# RBP47B, Polyadenylate-binding protein RBP47B in Arabidopsis thaliana

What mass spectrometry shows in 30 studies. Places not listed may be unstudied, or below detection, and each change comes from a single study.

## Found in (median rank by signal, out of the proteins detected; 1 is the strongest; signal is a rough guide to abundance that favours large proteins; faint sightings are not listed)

seed | #1200 of 7800 (1 study)
mature pollen | #950 of 3700 (1 study)
cell suspension culture | #1300 of 4800 (1 study)
root | #1800 of 6200 (4 studies, 880 to 4500)
seedling | #2100 of 5400 (8 studies, middle half 1700 to 2600)
embryo | #1300 of 1900 (1 study)
cultured cells | #2300 of 5100 (2 studies, 1700 to 2800)
leaf | #2200 of 3600 (2 studies, 1800 to 2700)
whole plant | #3200 of 4900 (3 studies, 2600 to 4200)

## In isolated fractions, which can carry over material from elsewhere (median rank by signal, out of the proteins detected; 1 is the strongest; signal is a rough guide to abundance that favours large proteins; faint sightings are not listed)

cell suspension culture, soluble fraction | #1300 of 6000 (1 study)

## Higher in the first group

phosphate vs phosphate-starved [Arabidopsis thaliana suspension cell cultures]: 2.6x (n=4)
phosphite vs phosphate-starved [Arabidopsis thaliana suspension cell cultures]: 2x (n=4)
150 mM NaCl for 2 days vs untreated, in Col-0 [seedlings of Arabidopsis thaliana Col-0]: 3.2x (n=3)

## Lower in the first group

48 h white light vs 0 h (etiolated) [whole seedlings of Arabidopsis thaliana Col-0 grown 3 days in the dark]: 2x (n=3)
72 h white light vs 0 h (etiolated) [whole seedlings of Arabidopsis thaliana Col-0 grown 3 days in the dark]: 2x (n=3)
96 h white light vs 0 h (etiolated) [whole seedlings of Arabidopsis thaliana Col-0 grown 3 days in the dark]: 1.9x (n=3)
heterozygous uS10c deletion vs wild type [3-day-old Arabidopsis thaliana seedlings]: 2x (n=3)
light-grown vs dark-grown [Arabidopsis thaliana cell suspension cultures]: 1.5x (n=4)
carbon starvation vs control with carbon, in atg5 knockout [Arabidopsis thaliana plants]: 2.2x (n=4)
nitrogen starvation vs control with nitrogen, in atg5 knockout [Arabidopsis thaliana plants]: 5.7x (n=4)
carbon starvation vs control with carbon, in atg7 knockout [Arabidopsis thaliana plants]: 2.6x (n=4)
nitrogen starvation vs control with nitrogen, in atg7 knockout [Arabidopsis thaliana plants]: 1.9x (n=4)

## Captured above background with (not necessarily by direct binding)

tagged bait pull-down vs empty vector pull-down [TAP pull-downs from Arabidopsis thaliana cell cultures]: 130x (n=3)
UV crosslinked vs non-crosslinked oligo(dT) capture [oligo(dT) RNA interactome capture pull-downs from leaves of mature Arabidopsis thaliana Col-0 plants]: 130x (n=4)
M1-linked tetraubiquitin pull-down vs monoubiquitin [pull-downs from leaves of four-week-old Arabidopsis thaliana plants 24 h after spraying with 0.5 mM salicylic acid]: quantified only in M1 chains (n=3)
AtGRP7 RNA-bait pull-down vs empty beads [pull-downs with beads from nucleoplasmic protein extract of Arabidopsis thaliana]: 5.2x (n=4)
GFP-AGO1 pull-down vs Col-0 (no GFP) control pull-down, both after 1 h at 37°C [anti-GFP pull-downs from Arabidopsis thaliana seedlings]: quantified only in GFP-AGO1 bait (n=4)
ACINUS-TurboID vs TurboID-YFP control [streptavidin pull-downs from 10-day-old Arabidopsis thaliana seedlings]: quantified only in ACINUS-TurboID (n=3)